Title: CGGBP1 – CGG triplet repeat binding protein 1 in Gallus gallus

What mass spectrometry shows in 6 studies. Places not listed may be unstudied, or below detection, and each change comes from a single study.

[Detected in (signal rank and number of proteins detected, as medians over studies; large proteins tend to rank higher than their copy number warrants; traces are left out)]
DT40 cells  rank 1500 of 6100 (1 study)
brain  rank 2400 of 6300 (1 study)
chondrogenic micromass culture  rank 3000 of 5900 (1 study)
bursa of Fabricius (Gallus gallus with Reticuloendotheliosis virus)  rank 3100 of 5600 (1 study)
midbrain  rank 3400 of 5800 (1 study)

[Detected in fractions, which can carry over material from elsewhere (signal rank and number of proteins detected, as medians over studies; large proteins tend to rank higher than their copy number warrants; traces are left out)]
DT40 cells, chromatin  rank 1100 of 4200 (1 study)

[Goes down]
day 15 vs day 1 of chondrogenic culture [chondrogenic micromass cultures from chicken embryonic limb bud chondroprogenitor cells]: quantified only in Day 1 (n=3)
day 6 vs day 1 of chondrogenic culture [chondrogenic micromass cultures from chicken embryonic limb bud chondroprogenitor cells]: 2.3-fold (n=3)